# Mus musculus Bnip2 BCL2/adenovirus E1B 19 kDa protein-interacting protein 2

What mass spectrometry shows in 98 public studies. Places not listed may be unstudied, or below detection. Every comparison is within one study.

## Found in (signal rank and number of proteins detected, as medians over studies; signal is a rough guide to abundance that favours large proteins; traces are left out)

- cerebral microvessels — #420 of 2300 (1 study)
- nucleus accumbens — #900 of 5400 (1 study)
- hepatoma cells — #2100 of 8600 (1 study)
- cardiac endothelial cells — #1200 of 2100 (1 study)
- intestine — #2300 of 8000 (1 study)
- spinal cord macrophages — #2300 of 8400 (1 study)
- γδT17 cells — #2300 of 6100 (1 study)
- immortalized bone marrow-derived macrophages — #2100 of 5100 (1 study)
- glomeruli — #3000 of 9700 (1 study)
- glomerular endothelial cells — #2100 of 4000 (1 study)
- MH22a cells — #2600 of 6300 (1 study)
- brain endothelial cells — #2700 of 6400 (2 studies, 2500 to 2800)
- thoracic aorta — #3000 of 7900 (1 study)
- muscle stem cells — #3000 of 6900 (1 study)
- IMG microglial cells — #3200 of 7700 (2 studies, 2400 to 3900)
- lung — #3300 of 7900 (7 studies, 1900 to 4300)
- primary myoblasts — #2900 of 6000 (1 study)
- T cells — #3200 of 7400 (1 study)
- cancer-associated fibroblasts — #2800 of 5500 (1 study)
- blood myeloid cells — #3100 of 6000 (1 study)
- kidney glomerulus — #3700 of 8800 (1 study)
- podocytes — #3400 of 7400 (1 study)
- cardiomyocytes — #3200 of 5800 (2 studies, 2700 to 3600)
- heart — #3300 of 6000 (5 studies, 2200 to 4100)
- lung fibroblasts — #3600 of 7100 (1 study)
- cultured microglia — #3600 of 7000 (1 study)
- bone marrow-derived macrophages — #3500 of 6400 (4 studies, 2800 to 4400)
- preosteoclasts — #3300 of 5600 (1 study)
- C2C12 cells — #3400 of 6100 (2 studies, 3300 to 3600)
- B cells — #3800 of 7500 (1 study)
- fibroblasts — #4000 of 7900 (1 study)
- bone marrow neutrophils — #2900 of 4200 (1 study)
- nucleus pulposus — #2900 of 4300 (1 study)
- skin fibroblasts — #3400 of 5400 (1 study)
- immortalized macrophages — #3300 of 4900 (1 study)
- spinal cord stem cell cultures — #4100 of 7700 (1 study)
- peritoneal macrophages — #3900 of 6800 (1 study)
- gonadal white adipocytes — #4200 of 7600 (1 study)
- RAW264.7 cells — #3300 of 4900 (1 study)
- microglia — #4200 of 7400 (3 studies, 3800 to 4800)
- embryonic fibroblasts — #4000 of 6900 (9 studies, middle half 3700 to 4300)
- calvarial osteoblasts — #3400 of 4800 (1 study)
- ML-1 cells — #4100 of 7000 (1 study)
- NIH-3T3 cells — #4100 of 6800 (2 studies, 4000 to 4100)
- skeletal muscle — #4400 of 7500 (2 studies, 3900 to 4900)
- lymph node T cells — #4300 of 7000 (1 study)
- brain — #4400 of 7400 (3 studies, 3900 to 4700)
- hematopoietic progenitor cells — #4200 of 6600 (1 study)
- posterior presomitic mesoderm — #4600 of 7800 (1 study)
- anterior presomitic mesoderm — #4700 of 7800 (1 study)
- spleen — #4900 of 8300 (5 studies, 3800 to 5200)
- liver — #4900 of 7500 (8 studies, middle half 4100 to 5600)
- kidney tubules — #4600 of 6600 (1 study)
- somites — #5100 of 7500 (1 study)
- B16-F10 cells — #5100 of 7400 (1 study)
- BV-2 cells — #5400 of 8100 (1 study)
- testis — #5600 of 8400 (3 studies, 2800 to 6800)
- visceral adipose tissue — #6000 of 8700 (1 study)
- subcutaneous adipose tissue — #6000 of 8700 (1 study)

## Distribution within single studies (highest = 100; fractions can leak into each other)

- glomerular endothelial cells 100, podocytes 35, mesangial cells 22
- cultured microglia 100, BV-2 cells 30, microglia 4

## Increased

- activated vs naive — primary B cells from mouse lymph nodes — 1.6× (n=3)
- CD3/CD28 stimulation for 48 h vs not stimulated, Foxk1 knockout — CD8+ T cells from wild-type mice — 1.6× (n=4)
- CCl4 vs olive oil control — liver of male C57BL/6 mice — 1.4× (n=3)
- hepatocyte-specific Atg7 knockout vs control — cytoplasmic fraction of livers from 3-month-old C57BL/6 mice — 3.9×
- old (24 months) vs young (3 months) — whole lung of C57BL/6 mice — quantified only in old (n=4)

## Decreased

- anti-CD40 (40 h) vs naive — B cells purified from lymph nodes of adult C57BL/6 mice — 1.5× (n=3)
- anti-CD40 + IL-4 (40 h) vs naive — B cells purified from lymph nodes of adult C57BL/6 mice — 1.8× (n=3)
- day 3 vs day 0 of reprogramming, wild-type — mouse embryonic fibroblasts and early iPSC colonies during reprogramming with Yamanaka factors — 2× (n=3)
- NPLC0393 vs no NPLC0393, both with CCl4 — liver of male C57BL/6 mice — 1.7× (n=3)
- APP NL-G-F knock-in vs wild type, 12 months old — CD11b-positive microglia isolated from cerebrum of mice — 1.6× (n=3)
- 4F mini-oocytes (day 21) vs in vivo fully grown oocytes — oocyte-like cells (mini-oocytes) induced in culture from mouse embryonic stem cells vs fully grown oocytes collected from ovaries of mice — 2.5× (n=3)
- smooth muscle-specific LRP1 knockout vs wild type — superior mesenteric artery of 14-week-old mice — 2× (n=4)

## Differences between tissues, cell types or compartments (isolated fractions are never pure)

- isolated brain endothelial cells vs full brain tissue — Mus musculus — 1.6× higher (n=4)
- lung vs liver, ZT7 — Mus musculus nuclear extract — 7.7× higher (n=3)
- lung vs liver, ZT10 — Mus musculus nuclear extract — 7.7× higher (n=3)
- mesangial cells vs endothelial cells — Mus musculus — 3.8× lower (n=5)
- podocytes vs endothelial cells — Mus musculus — 2.8× lower (n=5)

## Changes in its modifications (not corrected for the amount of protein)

- S114 phosphorylation (O54940): chronic insulin vs untreated, both insulin-stimulated — mouse 3T3-L1 adipocytes differentiated in culture — 2.1× lower (n=4)
- S114 phosphorylation (UID15458): 1 Gy X-rays vs unirradiated, 4 h after irradiation, in Xrcc5 (Ku80) knockout cells — Xrcc5 (Ku80) knockout mouse IB10 embryonic stem cells — 1.9× higher (n=4)
- S114 phosphorylation (O54940): day 3 vs day 1 after plating, Erk1 R84H — mouse NIH3T3 cell clones stably expressing human Erk1 — 1.9× lower (n=3)
- S114 phosphorylation (O54940): BVD-523 vs no inhibitor, Erk1 R84S, day 3 — mouse NIH3T3 cell clones stably expressing human Erk1 — 1.7× lower (n=3)
- S114 phosphorylation (O54940): Fgfr2 lacking exon 18 overexpression vs GFP — mouse NMuMG mammary epithelial cells stably expressing the indicated construct — 1.7× higher (n=4)